**NADH dehydrogenase [ubiquinone] 1 alpha subcomplex subunit 12 (NDUFA12), Canis lupus [F1PWZ9]**

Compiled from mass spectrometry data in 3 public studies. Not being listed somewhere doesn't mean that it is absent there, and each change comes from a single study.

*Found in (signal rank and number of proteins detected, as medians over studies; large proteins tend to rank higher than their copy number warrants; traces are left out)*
  endothelial colony-forming cells	#1600 of 7200 (1 study)
  mammary tumor	#980 of 2000 (1 study)

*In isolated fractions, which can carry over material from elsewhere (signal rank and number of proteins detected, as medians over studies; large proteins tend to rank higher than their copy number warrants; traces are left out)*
  distal colon, mucus	#760 of 3600 (1 study)
  jejunum, mucus	#860 of 3500 (1 study)
  duodenum, mucus	#960 of 3300 (1 study)